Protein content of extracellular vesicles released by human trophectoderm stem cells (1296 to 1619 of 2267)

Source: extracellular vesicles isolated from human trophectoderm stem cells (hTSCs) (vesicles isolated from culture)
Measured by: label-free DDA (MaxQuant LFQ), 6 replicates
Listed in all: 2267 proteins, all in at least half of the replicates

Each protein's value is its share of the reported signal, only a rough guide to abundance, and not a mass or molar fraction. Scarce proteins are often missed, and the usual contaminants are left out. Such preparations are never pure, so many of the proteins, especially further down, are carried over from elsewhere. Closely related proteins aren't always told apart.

gene_name	accession	abundance (ppm)	found_in	annotated_in
P3H1	Q32P28	56	5/6	endoplasmic reticulum and secreted
PIP5K1C	O60331	56	6/6	cell membrane and endomembrane system
CYP2S1	Q96SQ9	56	6/6	endoplasmic reticulum and microsome membrane
TJP2	Q9UDY2	56	6/6	cell junction and adherens junction
HNRNPU	Q00839	55	4/6	nucleus and chromosome
PFDN4	Q9NQP4	55	6/6	nucleus and cytoplasm
GNPDA1	P46926	55	6/6	cytoplasm
SPAG9	O60271	55	5/6	cytoplasm and perinuclear region
PSMB9	P28065	55	6/6	cytoplasm and nucleus
PRMT5	O14744	55	6/6	cytoplasm and nucleus
HEBP2	Q9Y5Z4	55	6/6	cytoplasm and mitochondrion
AKR7A2	O43488	55	5/6	mitochondrion and Golgi
VPS4A	Q9UN37	55	6/6	late endosome membrane and midbody
RDH11	Q8TC12	55	6/6	endoplasmic reticulum
TNS1	Q9HBL0	55	6/6	cell surface and cell junction
TOM1L1	O75674	55	6/6	Golgi and endosome membrane
GMPPB	Q9Y5P6	55	6/6	cytoplasm
UBQLN1	Q9UMX0	55	6/6	cytoplasm and nucleus
DIP2A	Q14689	54	6/6	cell membrane and mitochondrion
NRP2	O60462	54	6/6	membrane and secreted
SEC24D	O94855	54	6/6	cytoplasmic vesicle and copii-coated vesicle membrane
EIF2AK2	P19525	54	6/6	cytoplasm and nucleus
FAM177A1	Q8N128	54	5/6	
MRGPRF	Q96AM1	54	5/6	cell membrane
CMTM6	Q9NX76	54	5/6	cell membrane and early endosome membrane
SH3GLB1	Q9Y371	54	6/6	cytoplasm and Golgi
MARK2	Q7KZI7	54	6/6	cell membrane and cytoplasm
SRP54	P61011	54	6/6	nucleus and cytoplasm
UROD	P06132	54	6/6	cytoplasm and cytosol
SYTL4	Q96C24	54	6/6	membrane and cell membrane
MPP1	Q00013	53	6/6	cell membrane and cell projection
ARMT1	Q9H993	53	6/6	
SLC12A4	Q9UP95	53	6/6	cell membrane
TRMT112	Q9UI30	53	6/6	nucleus and nucleoplasm
IL1RAP	Q9NPH3	53	6/6	cell membrane and secreted
BST1	Q10588	53	6/6	cell membrane
GIT2	Q14161	53	6/6	
FDFT1	P37268	53	6/6	endoplasmic reticulum
NDUFS1	P28331	53	6/6	mitochondrion
CRK	P46108	53	6/6	cytoplasm and cell membrane
SFRP1	Q8N474	52	4/6	secreted
FKBP3	Q00688	52	6/6	nucleus
RASA1	P20936	52	6/6	cytoplasm
PDAP1	Q13442	52	6/6	
OAT	P04181	52	5/6	mitochondrion
RAB3A	P20336	52	6/6	cytoplasm and cytosol
THOP1	P52888	52	6/6	cytoplasm
MAP2K2	P36507	52	6/6	cytoplasm and membrane
EIF2A	Q9BY44	52	6/6	
EHBP1L1	Q8N3D4	52	6/6	endosome
ISYNA1	Q9NPH2	51	6/6	cytoplasm
EPS15L1	Q9UBC2	51	6/6	cell membrane and nucleus
PPP1R14B	Q96C90	51	6/6	cytoplasm
HNRNPD	Q14103	51	6/6	nucleus and cytoplasm
HSD17B10	Q99714	51	6/6	mitochondrion
CHMP4B	Q9H444	51	5/6	cytoplasm and cytosol
PPP3R1	P63098	51	6/6	cytoplasm and cytosol
AIMP1	Q12904	51	6/6	nucleus and cytoplasm
SLC7A6	Q92536	51	5/6	cell membrane
CAMK2D	Q13557	51	6/6	cell membrane and sarcolemma
ATAD3A	Q9NVI7	51	6/6	mitochondrion
ACACA	Q13085	51	6/6	cytoplasm and cytosol
GRK5	P34947	51	6/6	cytoplasm and nucleus
ASCC3	Q8N3C0	51	6/6	nucleus and cytoplasm
STT3A	P46977	51	6/6	endoplasmic reticulum
PHPT1	Q9NRX4	50	6/6	cytoplasm
TRIP12	A0A6Q8PGG9	50	6/6	
RRM2	P31350	50	6/6	cytoplasm and nucleus
LDLR	P01130	50	6/6	cell membrane and membrane
ABI2	Q9NYB9	50	6/6	cytoplasm and nucleus
CLDND1	Q9NY35	50	4/6	cell junction and tight junction
MYO9B	Q13459	50	6/6	cytoplasm and cell cortex
ZDHHC20	Q5W0Z9	50	6/6	Golgi and cell membrane
DNMBP	Q6XZF7	50	6/6	cytoplasm and Golgi
SORBS3	O60504	49	6/6	cell junction and cytoplasm
TRAP1	Q12931	49	5/6	mitochondrion
PFDN2	Q9UHV9	49	6/6	nucleus and cytoplasm
RAB3D	O95716	49	6/6	cell membrane
HK2	P52789	49	6/6	mitochondrion and cytoplasm
DDX19A	Q9NUU7	49	6/6	cytoplasm and nucleus
TRIP6	Q15654	49	5/6	cytoplasm and cytoskeleton
HADHB	P55084	49	6/6	mitochondrion and endoplasmic reticulum
CSPG4	Q6UVK1	49	6/6	cell membrane and apical cell membrane
HM13	Q8TCT9	49	6/6	endoplasmic reticulum and membrane
FAM120A	Q9NZB2	48	5/6	cytoplasm and cell membrane
DECR1	Q16698	48	6/6	mitochondrion
NUCB2	P80303	48	6/6	Golgi and membrane
COPZ1	P61923	48	3/6	cytoplasm and Golgi
TBCD	Q9BTW9	48	6/6	cell junction and tight junction
BLVRB	P30043	48	6/6	cytoplasm
MDK	P21741	48	3/6	secreted
EXOC3	O60645	48	6/6	cytoplasm and perinuclear region
RAB43	Q86YS6	47	3/6	cytoplasmic vesicle and phagosome
VWA5A	O00534	47	6/6	
SKIC8	Q9GZS3	47	6/6	nucleus and cytoplasm
STAT2	P52630	47	6/6	cytoplasm and nucleus
GSTM2	P28161	47	6/6	cytoplasm
HOOK3	Q86VS8	47	6/6	cytoplasm and cytoskeleton
DRG2	P55039	47	5/6	nucleus and cytoplasm
MGRN1	O60291	47	6/6	early endosome and cytoplasm
PRKCD	Q05655	47	6/6	cytoplasm and perinuclear region
QDPR	P09417	47	6/6	
VAPA	Q9P0L0	47	6/6	endoplasmic reticulum and cell membrane
TMEM30A	Q9NV96	46	5/6	membrane and cell membrane
PFN2	C9J0J7	46	6/6	
GIGYF2	Q6Y7W6	46	3/6	
GALM	Q96C23	46	6/6	cytoplasm
PBDC1	Q9BVG4	46	6/6	
DNPEP	Q9ULA0	46	6/6	cytoplasm
ETFB	P38117	46	6/6	mitochondrion
LRPAP1	P30533	46	5/6	rough endoplasmic reticulum lumen and endoplasmic reticulum
EXOC5	O00471	46	6/6	cytoplasm and midbody
NRBP1	Q9UHY1	46	6/6	cytoplasm and cell cortex
LIMA1	Q9UHB6	46	6/6	cytoplasm and cell junction
NEK7	Q8TDX7	46	6/6	nucleus and cytoplasm
TGFBR1	P36897	46	6/6	cell membrane and cell junction
DNAJB11	Q9UBS4	46	4/6	endoplasmic reticulum
GPRC5B	Q9NZH0	46	6/6	cell membrane and cytoplasmic vesicle membrane
SLC16A1	P53985	46	6/6	cell membrane and basolateral cell membrane
NCK1	P16333	45	6/6	cytoplasm and endoplasmic reticulum
ACAT1	P24752	45	6/6	mitochondrion
SKIC2	Q15477	45	6/6	nucleus and cytoplasm
UBXN6	Q9BZV1	45	6/6	cytoplasm and cytosol
STXBP2	Q15833	45	6/6	
MICAL1	Q8TDZ2	45	6/6	cytoplasm and cytoskeleton
RO60	P10155	45	6/6	cytoplasm
CAST	P20810	45	5/6	
NSDHL	Q15738	45	6/6	endoplasmic reticulum and lipid droplet
ATG7	O95352	45	6/6	cytoplasm and preautophagosomal structure
TPM1	P09493	45	6/6	cytoplasm and cytoskeleton
GALE	Q14376	45	6/6	
NECAP2	Q9NVZ3	45	5/6	cytoplasmic vesicle and clathrin-coated vesicle membrane
TENM3	Q9P273	45	6/6	cell membrane and cell projection
PTPA	Q15257	44	6/6	cytoplasm and nucleus
RIN1	Q13671	44	6/6	cytoplasm and membrane
BZW2	Q9Y6E2	44	6/6	cytoplasm
DYNLL1	P63167	44	5/6	cytoplasm and cytoskeleton
MBLAC2	Q68D91	44	6/6	endoplasmic reticulum and cell membrane
JPT1	Q9UK76	44	5/6	nucleus and cytoplasm
KYNU	Q16719	44	6/6	cytoplasm and cytosol
IDH3A	P50213	44	5/6	mitochondrion
SGTA	O43765	44	6/6	cytoplasm and nucleus
PHLDB2	Q86SQ0	44	6/6	cytoplasm and cell cortex
ADGRA2	Q96PE1	44	6/6	cell membrane and cell projection
OGA	O60502	44	6/6	nucleus and cytoplasm
YAP1	P46937	43	5/6	cytoplasm and nucleus
ARRDC1	Q8N5I2	43	6/6	cell membrane
ARHGAP17	Q68EM7	43	6/6	membrane and cytoplasm
SACM1L	Q9NTJ5	43	6/6	endoplasmic reticulum and Golgi
PLD1	Q13393	43	6/6	cytoplasm and perinuclear region
CAMK2G	Q13555	43	6/6	sarcoplasmic reticulum membrane
EXOC8	Q8IYI6	43	6/6	cytoplasm and perinuclear region
ATP6V1H	Q9UI12	43	6/6	cytoplasmic vesicle and clathrin-coated vesicle membrane
HEXB	P07686	43	6/6	lysosome and cytoplasmic vesicle
MPST	P25325	43	6/6	cytoplasm and mitochondrion
NMT1	P30419	43	6/6	cytoplasm and cytosol
ATP5F1C	P36542	43	6/6	mitochondrion
KIFBP	Q96EK5	42	5/6	cytoplasm and cytoskeleton
CLPTM1	O96005	42	6/6	membrane
ATP7A	Q04656	42	6/6	Golgi and cell membrane
AP3M1	Q9Y2T2	42	6/6	Golgi and cytoplasmic vesicle membrane
PTPN23	Q9H3S7	42	6/6	nucleus and cytoplasm
CHMP5	Q9NZZ3	42	5/6	cytoplasm and cytosol
UBE2M	P61081	42	4/6	
SKIC3	Q6PGP7	42	6/6	cytoplasm and nucleus
EIF3G	O75821	42	6/6	cytoplasm and nucleus
CRISPLD2	Q9H0B8	42	5/6	secreted
GPX8	Q8TED1	41	5/6	membrane
BICD2	Q8TD16	41	6/6	Golgi and cytoplasm
MINDY2	Q8NBR6	41	5/6	
CSNK1A1	P48729	41	6/6	cytoplasm and cytoskeleton
COPS7A	Q9UBW8	41	5/6	cytoplasm and nucleus
SUGT1	Q9Y2Z0	41	5/6	cytoplasm and nucleus
MEMO1	Q9Y316	41	6/6	
GPS1	Q13098	41	6/6	cytoplasm and nucleus
ELFN2	Q5R3F8	41	5/6	membrane
ATRN	O75882	41	6/6	cell membrane and secreted
TP53I3	Q53FA7	41	6/6	
DYNC2H1	Q8NCM8	41	4/6	cytoplasm and cytoskeleton
KYAT3	Q6YP21	41	6/6	
DYNLT1	P63172	41	6/6	Golgi and cytoplasm
RPS20	P60866	40	3/6	cytoplasm
EPHX1	P07099	40	6/6	microsome membrane and endoplasmic reticulum
EPB41	P11171	40	6/6	cytoplasm and cytoskeleton
MVK	Q03426	40	6/6	cytoplasm and peroxisome
PPAT	Q06203	40	6/6	
GRK6	P43250	40	6/6	membrane
THBS2	P35442	40	6/6	
CD55	P08174	40	3/6	cell membrane and secreted
PARP14	Q460N5	40	6/6	nucleus and cytoplasm
ACAA2	P42765	40	6/6	mitochondrion
HNRNPA1/HNRNPA1L2/HNRNPA1L3	P09651	40	6/6	nucleus and cytoplasm
PRKAB1	Q9Y478	40	5/6	
HSD17B4	P51659	40	6/6	peroxisome
CRYZ	Q08257	39	6/6	cytoplasm
STT3B	Q8TCJ2	39	6/6	endoplasmic reticulum
UBE2O	Q9C0C9	39	6/6	cytoplasm and nucleus
TAP1	Q03518	39	4/6	endoplasmic reticulum
ADK	P55263	39	6/6	nucleus and cytoplasm
UNC45A	Q9H3U1	39	6/6	cytoplasm and perinuclear region
AKT1	P31749	39	6/6	cytoplasm and nucleus
IGF2R	P11717	39	6/6	Golgi and endosome membrane
MGST1	P10620	39	4/6	endoplasmic reticulum and mitochondrion
KANK2	Q63ZY3	39	6/6	cytoplasm and mitochondrion
HMOX2	P30519	39	6/6	microsome membrane and endoplasmic reticulum
ECHS1	P30084	39	5/6	mitochondrion
HNRNPH1	P31943	39	6/6	nucleus and nucleoplasm
USO1	O60763	39	6/6	cytoplasm and cytosol
KCNMA1	Q5SVJ8	39	6/6	
PTPRG	P23470	39	6/6	membrane
HYCC1	Q9BYI3	39	6/6	cytoplasm and cytosol
SORD	Q00796	39	6/6	mitochondrion and cell projection
SPART	Q8N0X7	39	6/6	cytoplasm and midbody
FAM98A	Q8NCA5	39	5/6	
SLC16A2	P36021	39	4/6	cell membrane and apical cell membrane
LARP1	Q6PKG0	39	6/6	cytoplasm and cytoplasmic granule
CZIB	Q9NWV4	39	6/6	
P3H3	Q8IVL6	39	6/6	endoplasmic reticulum
LPAR1	Q92633	38	4/6	cell surface and cell membrane
PAPSS1	O43252	38	5/6	
RAC2	P15153	38	6/6	cytoplasm
MANF	P55145	38	6/6	secreted and endoplasmic reticulum
PBXIP1	Q96AQ6	38	5/6	cytoplasm and cytoskeleton
ECH1	Q13011	38	5/6	mitochondrion and peroxisome
UBTD1	Q9HAC8	38	5/6	
CD200	P41217	38	5/6	cell membrane
PHLDA3	Q9Y5J5	38	6/6	cytoplasm and membrane
FLT1	P17948	38	5/6	cell membrane and endosome
IFIT5	Q13325	38	5/6	cell projection and ruffle membrane
GLRX	P35754	38	6/6	cytoplasm
PI4K2A	Q9BTU6	38	6/6	Golgi and membrane raft
DOCK9	Q9BZ29	38	6/6	endomembrane system
MMS19	Q96T76	38	6/6	nucleus and cytoplasm
BID	P55957	38	6/6	cytoplasm and mitochondrion
AAK1	Q2M2I8	38	5/6	cell membrane and membrane
GULP1	Q9UBP9	37	6/6	cytoplasm
VPS29	Q9UBQ0	37	4/6	cytoplasm and membrane
RGS19	P49795	37	5/6	membrane
RSPRY1	Q96DX4	37	6/6	secreted
NLN	Q9BYT8	37	6/6	mitochondrion and cytoplasm
SPCS2	Q15005	37	4/6	endoplasmic reticulum
EMP3	P54852	37	4/6	membrane
TOMM22	Q9NS69	37	6/6	mitochondrion
PSMB2	P49721	37	6/6	cytoplasm and nucleus
G3BP2	Q9UN86	37	5/6	cytoplasm and stress granule
ISG15	P05161	37	6/6	cytoplasm and secreted
SEC23IP	Q9Y6Y8	36	6/6	cytoplasmic vesicle and copii-coated vesicle membrane
GMPPA	Q96IJ6	36	6/6	cytoplasm
TCIRG1	Q13488	36	6/6	membrane
ARL1	P40616	36	6/6	Golgi and membrane
SNAP29	O95721	36	6/6	cytoplasm and Golgi
NEDD4	P46934	36	6/6	cytoplasm and nucleus
FKBP9	O95302	36	5/6	endoplasmic reticulum
KPNA3	O00505	36	5/6	cytoplasm and nucleus
ERC1	Q8IUD2	36	6/6	cytoplasm and cytoskeleton
ATP6V1E1	P36543	36	6/6	apical cell membrane and cytoplasmic vesicle
ESYT2	A0FGR8	36	6/6	cell membrane and endoplasmic reticulum
LONP1	P36776	36	6/6	mitochondrion
SCAMP3	O14828	36	3/6	membrane
EPHA4	P54764	36	4/6	cell membrane and cell projection
PCDHGB7	Q9Y5F8	35	6/6	cell membrane
PKN1	Q16512	35	6/6	cytoplasm and nucleus
NDRG3	Q9UGV2	35	6/6	
RGS20	O76081	35	6/6	membrane and nucleus
EIF3K	Q9UBQ5	35	4/6	nucleus and cytoplasm
DNM1L	O00429	35	6/6	cytoplasm and cytosol
PRNP	P04156	35	4/6	cell membrane and Golgi
FYN	P06241	35	6/6	cytoplasm and nucleus
CD99L2	Q8TCZ2	35	5/6	cell membrane and cell junction
S100A6	P06703	35	5/6	nucleus and cytoplasm
SNX2	O60749	35	6/6	early endosome membrane and cell projection
PEPD	P12955	35	6/6	
SIRPA	P78324	35	6/6	membrane
OGFRL1	Q5TC84	35	6/6	
ERP44	Q9BS26	35	4/6	endoplasmic reticulum
EXOC6B	Q9Y2D4	35	6/6	
DLG3	Q92796	35	6/6	
GSTK1	Q9Y2Q3	34	5/6	peroxisome
HBS1L	Q9Y450	34	6/6	cytoplasm
GBF1	Q92538	34	6/6	Golgi and endoplasmic reticulum
UQCRB	P14927	34	4/6	mitochondrion
TRAPPC3	O43617	34	5/6	Golgi and endoplasmic reticulum
INF2	Q27J81	34	6/6	cytoplasm and perinuclear region
DNAJC7	Q99615	34	6/6	cytoplasm and nucleus
PRPSAP2	O60256	34	6/6	
UFD1	Q92890	34	6/6	nucleus and cytoplasm
KIDINS220	Q9ULH0	34	6/6	membrane and late endosome
RAB4A	P20338	34	6/6	membrane and cytoplasm
FST	P19883	34	5/6	secreted and nucleus
SERBP1	Q8NC51	34	4/6	cytoplasm and nucleus
DAD1	P61803	34	5/6	endoplasmic reticulum
IDH2	P48735	34	4/6	mitochondrion
ANLN	Q9NQW6	34	6/6	nucleus and cytoplasm
SHC1	P29353	34	6/6	cytoplasm and cell junction
MAT2B	Q9NZL9	34	6/6	
GPC1	P35052	34	6/6	cell membrane and endosome
ECI2	O75521	33	6/6	mitochondrion and peroxisome
TEK	Q02763	33	6/6	cell membrane and cell junction
DRG1	Q9Y295	33	5/6	nucleus and cytoplasm
SCYL1	Q96KG9	33	6/6	cytoplasm and cytoskeleton
EIF2B2	P49770	33	5/6	cytoplasm and cytosol
GALNT2	Q10471	33	5/6	Golgi and secreted
KRAS	P01116	33	6/6	cell membrane and endomembrane system
DLGAP4	Q9Y2H0	33	6/6	membrane
IDI1	Q13907	33	6/6	peroxisome
DNAJC5	Q9H3Z4	33	5/6	cytoplasm and cytosol
EEF1E1	O43324	33	5/6	cytoplasm and cytosol
TIPRL	O75663	33	5/6	cytoplasm
TULP3	O75386	33	5/6	nucleus and cell membrane
NDUFA9	Q16795	32	5/6	mitochondrion
NTMT1	Q9BV86	32	6/6	nucleus
COASY	Q13057	32	6/6	cytoplasm and mitochondrion
SRP68	Q9UHB9	32	6/6	cytoplasm and nucleus
LRRC8C	Q8TDW0	32	6/6	cell membrane and endoplasmic reticulum
EIF2B4	Q9UI10	32	5/6	cytoplasm and cytosol
AK3	Q9UIJ7	32	5/6	mitochondrion
SCFD1	Q8WVM8	32	5/6	cytoplasm and endoplasmic reticulum
MVB12A	Q96EY5	32	6/6	cytoplasm and nucleus
CUL4B	Q13620	32	6/6	cytoplasm and nucleus
SMAD5/SMAD1	Q99717	32	6/6	cytoplasm and nucleus
ADCY6	O43306	32	6/6	cell membrane and cell projection
ATP8B2	P98198	32	6/6	cell membrane and endoplasmic reticulum
WASF2	Q9Y6W5	32	5/6	cytoplasm and cytoskeleton
DCBLD1	Q8N8Z6	32	6/6	membrane